== Proteome of human erythrocytes infected with Plasmodium falciparum carrying wild-type KAHRP (rows 1–237 of 1903) ==

Human red blood cells infected with cultured Plasmodium falciparum, at late ring or trophozoite stage, were lysed in hypotonic buffer. The washed pellet, which holds erythrocyte membranes and the parasites, was then extracted in RIPA buffer, and the unenriched portion of this extract was analysed. The parasites carry the wild-type form of KAHRP, the knob-associated histidine-rich protein, which the parasite exports to the host cell and which builds the knobs under the red-cell membrane by binding the membrane skeleton, including ankyrin.

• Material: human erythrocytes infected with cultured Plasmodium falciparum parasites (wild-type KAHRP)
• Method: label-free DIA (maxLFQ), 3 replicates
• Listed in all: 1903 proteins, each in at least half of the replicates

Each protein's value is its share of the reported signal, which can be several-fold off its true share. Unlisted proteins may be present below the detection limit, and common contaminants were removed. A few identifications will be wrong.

1. HBB, Hemoglobin subunit beta from Homo sapiens  27%
2. HBA1, Hemoglobin subunit alpha from Homo sapiens  23%
3. SLC4A1, Band 3 anion transport protein from Homo sapiens  5.8%
4. SLC2A1, Solute carrier family 2, facilitated glucose transporter member 1 from Homo sapiens  3.7%
5. PFLG_00073, Elongation factor 1-alpha from Plasmodium falciparum  2.8%
6. HBD, Hemoglobin subunit delta from Homo sapiens  2.1%
7. PFLG_02452, Glycophorin-binding protein 130 from Plasmodium falciparum  2.1%
8. H4C1, Histone H4 from Homo sapiens  1.3%
9. H2AC21, Histone H2A type 2-B from Homo sapiens  1.3%, detected in 2 of 3
10. EPB42, Protein 4.2 from Homo sapiens  0.98%
11. SPTB, Spectrin beta chain, erythrocytic from Homo sapiens  0.83%
12. ANK1, Ankyrin-1 from Homo sapiens  0.73%
13. PFLG_01920, Endoplasmic reticulum chaperone BIP from Plasmodium falciparum  0.72%
14. SPTA1, Spectrin alpha chain, erythrocytic 1 from Homo sapiens  0.68%
15. H3C1/H3-3A/H3-4/…, Histone H3.1 from Homo sapiens  0.63%
16. STOM, Stomatin from Homo sapiens  0.6%
17. ACTB/ACTG1, Actin, cytoplasmic 1 from Homo sapiens  0.49%
18. PFLG_00545, Heat shock 70 kDa protein from Plasmodium falciparum  0.42%
19. EPB41, Protein 4.1 from Homo sapiens  0.39%
20. ACTBL2, Beta-actin-like protein 2 from Homo sapiens  0.36%
21. S100A4, Protein S100-A4 from Homo sapiens  0.32%
22. PFLG_01770, Heat shock protein 90 from Plasmodium falciparum  0.31%
23. ADD2, Beta-adducin from Homo sapiens  0.3%
24. PFLG_00391, Protein disulfide-isomerase from Plasmodium falciparum  0.29%
25. RPL12, Large ribosomal subunit protein uL11 from Homo sapiens  0.26%
26. CA2, Carbonic anhydrase 2 from Homo sapiens  0.24%
27. PFLG_02524, 60S ribosomal protein L9 from Plasmodium falciparum  0.21%
28. TPM1, Tropomyosin alpha-1 chain from Homo sapiens  0.21%
29. MPP1, 55 kDa erythrocyte membrane protein from Homo sapiens  0.19%
30. HBG1, Hemoglobin subunit gamma-1 from Homo sapiens  0.19%
31. CD47, Leukocyte surface antigen CD47 from Homo sapiens  0.18%
32. CA1, Carbonic anhydrase 1 from Homo sapiens  0.18%
33. PRDX2, Peroxiredoxin-2 from Homo sapiens  0.17%
34. PFLG_00237, Ornithine aminotransferase from Plasmodium falciparum  0.17%
35. RPL8, Large ribosomal subunit protein uL2 from Homo sapiens  0.17%
36. ADD1, Alpha-adducin from Homo sapiens  0.17%
37. PFLG_01086, Endoplasmin from Plasmodium falciparum  0.17%
38. PFLG_02048, Multidrug resistance protein 1 from Plasmodium falciparum  0.17%
39. PFLG_00612, Guanine nucleotide-binding protein from Plasmodium falciparum  0.16%
40. PFLG_01894, Membrane associated histidine-rich protein from Plasmodium falciparum  0.15%
41. PFLG_01710, Plasmepsin-1 from Plasmodium falciparum  0.15%
42. RPL27A, Large ribosomal subunit protein uL15 from Homo sapiens  0.15%
43. PFLG_00463, Elongation factor 2 from Plasmodium falciparum  0.15%
44. RPL3, Large ribosomal subunit protein uL3 from Homo sapiens  0.15%
45. PFLG_02080, Heat shock protein 70 from Plasmodium falciparum  0.13%
46. APOC1, Apolipoprotein C-I from Homo sapiens  0.13%
47. RHCE, Blood group Rh(CE) polypeptide from Homo sapiens  0.12%
48. PFLG_03063, 40S ribosomal protein S25 from Plasmodium falciparum  0.12%
49. KAHRP, Knob-associated histidine-rich protein from Plasmodium falciparum  0.12%
50. PFLG_00103, Rhoptry protein from Plasmodium falciparum  0.11%
51. PFLG_00021, Ring-infected erythrocyte surface antigen from Plasmodium falciparum  0.11%
52. FLOT2, Flotillin-2 from Homo sapiens  0.11%
53. PFLG_01693, 40S ribosomal protein S16 from Plasmodium falciparum  0.11%
54. PFLG_02265, Nucleoside transporter 1 from Plasmodium falciparum  0.11%
55. PFLG_00373, P-type sodium-transporting ATPase4 from Plasmodium falciparum  0.11%
56. PFLG_00329, Ribosomal protein S19s from Plasmodium falciparum  0.1%
57. PFLG_02463, Heat shock protein 70 from Plasmodium falciparum  0.097%
58. DMTN, Dematin from Homo sapiens  0.096%
59. PFLG_03047, Ribosomal protein L38e from Plasmodium falciparum  0.094%
60. PFLG_00177, Cytoadherence linked asexual protein from Plasmodium falciparum  0.093%
61. PRDX6, Peroxiredoxin-6 from Homo sapiens  0.093%
62. PFLG_01935, Heat shock protein 60 from Plasmodium falciparum  0.087%
63. PFLG_02413, PR7 protein from Plasmodium falciparum  0.084%
64. PFLG_01367, RNA helicase from Plasmodium falciparum  0.081%
65. PFLG_01800, High molecular weight rhoptry protein-2 from Plasmodium falciparum  0.08%
66. TMOD1, Tropomodulin-1 from Homo sapiens  0.079%
67. H2AZ1/H2AZ2, Histone H2A.Z from Homo sapiens  0.079%
68. RHAG, Ammonium transporter Rh type A from Homo sapiens  0.079%
69. CAPN1, Calpain-1 catalytic subunit from Homo sapiens  0.077%
70. FLOT1, Flotillin-1 from Homo sapiens  0.075%
71. TPM3, Tropomyosin alpha-3 chain from Homo sapiens  0.074%
72. RPS14, Small ribosomal subunit protein uS11 from Homo sapiens  0.074%
73. RPS5, Small ribosomal subunit protein uS7 from Homo sapiens  0.073%
74. PFLG_02123, 40S ribosomal protein S7 from Plasmodium falciparum  0.072%
75. PFLG_02540, Merozoite capping protein-1 from Plasmodium falciparum  0.072%
76. UBB/UBC/RPS27A/…, Polyubiquitin-B from Homo sapiens  0.071%
77. GAPDH, Glyceraldehyde-3-phosphate dehydrogenase from Homo sapiens  0.069%
78. HSPA8, Heat shock cognate 71 kDa protein from Homo sapiens  0.068%
79. RPS27/RPS27L, Small ribosomal subunit protein eS27 from Homo sapiens  0.067%
80. PFLG_00533, Erythrocyte membrane-associated giant protein antigen 332 from Plasmodium falciparum  0.067%
81. PFLG_02581, Uncharacterized protein from Plasmodium falciparum  0.066%
82. SLC14A1, Urea transporter 1 from Homo sapiens  0.066%
83. PFLG_01430, Mitochondrial glycoprotein domain-containing protein from Plasmodium falciparum  0.065%
84. YWHAE, 14-3-3 protein epsilon from Homo sapiens  0.065%
85. C4BPA, C4b-binding protein alpha chain from Homo sapiens  0.064%
86. PFLG_00961, Histidine rich protein E from Plasmodium falciparum  0.063%
87. RAB10, Ras-related protein Rab-10 from Homo sapiens  0.063%
88. PFLG_02387, 40S ribosomal protein S8 from Plasmodium falciparum  0.062%
89. PFLG_02276, Polyadenylate-binding protein from Plasmodium falciparum  0.06%
90. PFLG_01815, Ribosomal protein S13 from Plasmodium falciparum  0.059%
91. PFLG_02545, QF122 antigen from Plasmodium falciparum  0.056%
92. C4A, Complement C4-A from Homo sapiens  0.056%
93. PFLG_00374, Glutathione peroxidase from Plasmodium falciparum  0.056%
94. S100A6, Protein S100-A6 from Homo sapiens  0.055%
95. CYBRD1, Plasma membrane ascorbate-dependent reductase CYBRD1 from Homo sapiens  0.054%
96. F2, Prothrombin from Homo sapiens  0.053%
97. RPS11, Small ribosomal subunit protein uS17 from Homo sapiens  0.052%
98. PFLG_02221, Translocon component PTEX150 from Plasmodium falciparum  0.052%
99. PFLG_01764, Ribosomal L37ae protein from Plasmodium falciparum  0.049%
100. C1QC, Complement C1q subcomponent subunit C from Homo sapiens  0.048%
101. PFLG_01607, Small ribosomal subunit protein uS2 from Plasmodium falciparum  0.047%
102. PFLG_02578, Uncharacterized protein from Plasmodium falciparum  0.047%
103. VTN, Vitronectin from Homo sapiens  0.045%
104. PFLG_03008, 40S ribosomal protein S26 from Plasmodium falciparum  0.045%
105. GNB1, Guanine nucleotide-binding protein G(I)/G(S)/G(T) subunit beta-1 from Homo sapiens  0.044%
106. BLVRB, Flavin reductase (NADPH) from Homo sapiens  0.044%
107. PFLG_02543, QF122 antigen from Plasmodium falciparum  0.044%
108. RAB2B, Ras-related protein Rab-2B from Homo sapiens  0.044%
109. RAB11B, Ras-related protein Rab-11B from Homo sapiens  0.043%
110. C1QA, Complement C1q subcomponent subunit A from Homo sapiens  0.042%
111. RAB35, Ras-related protein Rab-35 from Homo sapiens  0.042%
112. APOA1, Apolipoprotein A-I from Homo sapiens  0.042%
113. RAN, GTP-binding nuclear protein Ran from Homo sapiens  0.042%
114. PFLG_00817, Peptidase M1 alanyl aminopeptidase C-terminal domain-containing protein from Plasmodium falciparum  0.041%
115. PFLG_01799, Membrane-associated calcum-binding protein from Plasmodium falciparum  0.04%
116. RAB7A, Ras-related protein Rab-7a from Homo sapiens  0.04%
117. PFLG_00818, H(+)-transporting two-sector ATPase from Plasmodium falciparum  0.039%
118. PFLG_01748, Rab5b protein from Plasmodium falciparum  0.039%
119. ANXA7, Annexin A7 from Homo sapiens  0.039%
120. PFLG_00864, V-type proton ATPase subunit from Plasmodium falciparum  0.037%
121. APOE, Apolipoprotein E from Homo sapiens  0.037%
122. CD59, CD59 glycoprotein from Homo sapiens  0.037%
123. PFLG_02689, Heat shock protein 70 from Plasmodium falciparum  0.036%
124. SLC29A1, Equilibrative nucleoside transporter 1 from Homo sapiens  0.036%
125. PFLG_02645, P-type Ca(2+) transporter from Plasmodium falciparum  0.036%
126. PFLG_01596, Elongation of fatty acids protein from Plasmodium falciparum  0.035%
127. PFLG_00437, Vacuolar ATPase from Plasmodium falciparum  0.035%
128. PFLG_02473, Heat shock protein 90 from Plasmodium falciparum  0.035%
129. PFLG_02402, Splicing factor 1 from Plasmodium falciparum  0.035%
130. PFLG_00863, Ser/Thr protein phosphatase from Plasmodium falciparum  0.035%
131. PFLG_02783, Falcilysin from Plasmodium falciparum  0.035%
132. CAT, Catalase from Homo sapiens  0.034%
133. PFLG_01424, Rhoptry-associated protein 1 from Plasmodium falciparum  0.034%
134. PFLG_01035, DnaJ domain-containing protein from Plasmodium falciparum  0.034%
135. PFLG_00519, Cell division cycle protein 48 from Plasmodium falciparum  0.034%
136. PFLG_02644, Sarcoplasmic and endoplasmic reticulum Ca-ATPase from Plasmodium falciparum  0.034%
137. AK1, Adenylate kinase isoenzyme 1 from Homo sapiens  0.034%
138. PFLG_02037, Voltage-dependent anion-selective channel protein from Plasmodium falciparum  0.033%
139. PFLG_01278, Translation elongation factor 1 beta from Plasmodium falciparum  0.033%
140. PFLG_01795, Rhoptry neck protein 3 from Plasmodium falciparum  0.033%
141. H2BC12/H2BC5/H2BC4/…, Histone H2B type 1-K from Homo sapiens  0.033%
142. PFLG_00938, dipeptidyl-peptidase I from Plasmodium falciparum  0.031%
143. PFLG_01504, rRNA 2'-O-methyltransferase fibrillarin from Plasmodium falciparum  0.031%
144. RAB5C, Ras-related protein Rab-5C from Homo sapiens  0.03%
145. KEL, Kell blood group glycoprotein from Homo sapiens  0.029%
146. BCAM, Basal cell adhesion molecule from Homo sapiens  0.029%
147. PFLG_01210, Vacuolar proton-translocating ATPase subunit A from Plasmodium falciparum  0.029%
148. CFAP184, Cilia- and flagella-associated protein 184 from Homo sapiens  0.029%
149. PFLG_00092, Clathrin heavy chain from Plasmodium falciparum  0.029%
150. PFLG_01676, Isocitrate dehydrogenase from Plasmodium falciparum  0.028%
151. PFLG_02324, Circumsporozoite protein from Plasmodium falciparum  0.027%
152. APCS, Serum amyloid P-component from Homo sapiens  0.027%
153. PROS1, Vitamin K-dependent protein S from Homo sapiens  0.027%
154. BSG, Basigin from Homo sapiens  0.026%
155. PFLG_01427, Uncharacterized protein from Plasmodium falciparum  0.026%
156. PFLG_03142, Long-chain fatty acid CoA ligase from Plasmodium falciparum  0.026%
157. PFLG_00415, Erythrocyte membrane protein 1 from Plasmodium falciparum  0.025%
158. ERMAP, Erythroid membrane-associated protein from Homo sapiens  0.025%
159. ABCB6, ATP-binding cassette sub-family B member 6 from Homo sapiens  0.024%
160. PFLG_00030, Serine rich protein from Plasmodium falciparum  0.024%
161. PPIA, Peptidyl-prolyl cis-trans isomerase A from Homo sapiens  0.024%
162. PFLG_02262, Inner centromere protein ARK-binding domain-containing protein from Plasmodium falciparum  0.024%
163. FN3K, Fructosamine-3-kinase from Homo sapiens  0.023%
164. PFLG_00383, T-complex protein 1 subunit gamma from Plasmodium falciparum  0.023%
165. PFLG_00483, Heat shock protein from Plasmodium falciparum  0.023%
166. ST13, Hsc70-interacting protein from Homo sapiens  0.023%
167. RAC1, Ras-related C3 botulinum toxin substrate 1 from Homo sapiens  0.023%
168. RPL10, Large ribosomal subunit protein uL16 from Homo sapiens  0.023%
169. PFLG_00162, p101/acidic basic repeat antigen from Plasmodium falciparum  0.023%
170. CD44, CD44 antigen from Homo sapiens  0.023%
171. IGHG3, Immunoglobulin heavy constant gamma 3 from Homo sapiens  0.022%
172. APOB, Apolipoprotein B-100 from Homo sapiens  0.022%
173. PFLG_02072, Nucleoside transporter from Plasmodium falciparum  0.022%
174. AGO2, Protein argonaute-2 from Homo sapiens  0.022%
175. PFLG_02288, Patched family protein from Plasmodium falciparum  0.022%
176. GNAS, Guanine nucleotide-binding protein G(s) subunit alpha isoforms XLas from Homo sapiens  0.022%
177. PFLG_01729, Probable ATP-dependent 6-phosphofructokinase from Plasmodium falciparum  0.022%
178. PFLG_01824, Eukaryotic translation initiation factor 3 subunit B from Plasmodium falciparum  0.022%
179. PFLG_02859, Uncharacterized protein from Plasmodium falciparum  0.022%
180. GSTO1, Glutathione S-transferase omega-1 from Homo sapiens  0.021%
181. PFLG_02376, Phist protein from Plasmodium falciparum  0.021%
182. PFLG_02552, DNA-directed RNA polymerase II from Plasmodium falciparum  0.021%
183. HSPA5, Endoplasmic reticulum chaperone BiP from Homo sapiens  0.021%
184. PFLG_00747, AGC/PKA protein kinase from Plasmodium falciparum  0.021%
185. PFLG_03098, Lysine-tRNA ligase from Plasmodium falciparum  0.02%
186. PFLG_01230, Adenosylhomocysteinase from Plasmodium falciparum  0.02%
187. PFLG_00652, Calcium load-activated calcium channel from Plasmodium falciparum  0.02%
188. RAB39A, Ras-related protein Rab-39A from Homo sapiens  0.02%
189. PFLG_02639, Phosphotransferase from Plasmodium falciparum  0.02%
190. ACHE, Acetylcholinesterase from Homo sapiens  0.02%
191. IGHG1, Immunoglobulin heavy constant gamma 1 from Homo sapiens  0.02%
192. PFLG_02287, Patched family protein from Plasmodium falciparum  0.02%
193. IGHM, Immunoglobulin heavy constant mu from Homo sapiens  0.02%
194. PFLG_01872, Erythrocyte membrane-associated antigen from Plasmodium falciparum  0.02%
195. CAPNS1, Calpain small subunit 1 from Homo sapiens  0.019%
196. PFLG_01873, Merozoite surface protein 1 from Plasmodium falciparum  0.019%
197. PFLG_01070, Copper transport protein from Plasmodium falciparum  0.019%
198. RAB1A, Ras-related protein Rab-1A from Homo sapiens  0.019%
199. PFLG_01433, Uncharacterized protein from Plasmodium falciparum  0.019%
200. C3, Complement C3 from Homo sapiens  0.019%
201. PFLG_00246, RNA binding protein from Plasmodium falciparum  0.019%
202. PNP, Purine nucleoside phosphorylase from Homo sapiens  0.019%
203. GDI2, Rab GDP dissociation inhibitor beta from Homo sapiens  0.018%
204. PFLG_00790, Peptidyl-prolyl cis-trans isomerase from Plasmodium falciparum  0.018%
205. ENDOD1, Endonuclease domain-containing 1 protein from Homo sapiens  0.018%
206. ICAM4, Intercellular adhesion molecule 4 from Homo sapiens  0.018%
207. PFLG_02049, Mitochondrial processing peptidase alpha subunit from Plasmodium falciparum  0.018%
208. CSNK1A1, Casein kinase I isoform alpha from Homo sapiens  0.017%
209. PFLG_02730, Leucine aminopeptidase from Plasmodium falciparum  0.017%
210. LANCL1, Glutathione S-transferase LANCL1 from Homo sapiens  0.017%
211. PFLG_00133, Sortilin from Plasmodium falciparum  0.017%
212. PFLG_00816, Uncharacterized protein from Plasmodium falciparum  0.017%
213. PA2G4, Proliferation-associated protein 2G4 from Homo sapiens  0.017%
214. PFLG_01997, Protein transport protein SEC23 from Plasmodium falciparum  0.017%
215. MSN, Moesin from Homo sapiens  0.017%
216. PFLG_02870, Chromatin target of PRMT1 protein C-terminal domain-containing protein from Plasmodium falciparum  0.017%
217. HSPA1L, Heat shock 70 kDa protein 1-like from Homo sapiens  0.017%
218. PFLG_00906, Prohibitin from Plasmodium falciparum  0.017%
219. XK, Endoplasmic reticulum membrane adapter protein XK from Homo sapiens  0.017%
220. PFLG_01921, acid phosphatase from Plasmodium falciparum  0.016%
221. PFLG_01245, 1-Cys peroxidoxin from Plasmodium falciparum  0.016%
222. PFLG_02544, QF122 antigen from Plasmodium falciparum  0.016%
223. PFLG_01303, T-complex protein 1 from Plasmodium falciparum  0.016%
224. CAND1, Cullin-associated NEDD8-dissociated protein 1 from Homo sapiens  0.016%
225. PFLG_00175, Cytoadherence linked asexual protein from Plasmodium falciparum  0.016%
226. PFLG_02570, Uncharacterized protein from Plasmodium falciparum  0.016%
227. CSNK1G1, Casein kinase I isoform gamma-1 from Homo sapiens  0.016%
228. PFLG_00804, Erythrocyte membrane protein 3 from Plasmodium falciparum  0.015%
229. PFLG_02782, Peptidase M16 N-terminal domain-containing protein from Plasmodium falciparum  0.015%
230. CD58, Lymphocyte function-associated antigen 3 from Homo sapiens  0.015%
231. RNH1, Ribonuclease inhibitor from Homo sapiens  0.015%
232. PFLG_00956, T-complex protein 1 subunit epsilon from Plasmodium falciparum  0.015%
233. PFLG_02392, Rhoptry-associated protein 2 from Plasmodium falciparum  0.015%
234. PFLG_02676, Uncharacterized protein from Plasmodium falciparum  0.015%
235. PFLG_02136, Proteasome subunit beta from Plasmodium falciparum  0.015%
236. HSP90AB1, Heat shock protein HSP 90-beta from Homo sapiens  0.015%
237. PFLG_00314, tRNA pseudouridine synthase from Plasmodium falciparum  0.015%

Host hemoglobin remains the most abundant protein despite the hypotonic lysis. Alongside it sit the main components of the red-cell membrane and its skeleton: band 3, the glucose transporter, spectrins, ankyrin-1, and proteins 4.1 and 4.2. Parasite proteins include elongation factor 1-alpha, chaperones (BiP, HSP70, HSP90) and exported proteins such as glycophorin-binding protein 130 and membrane-associated histidine-rich protein.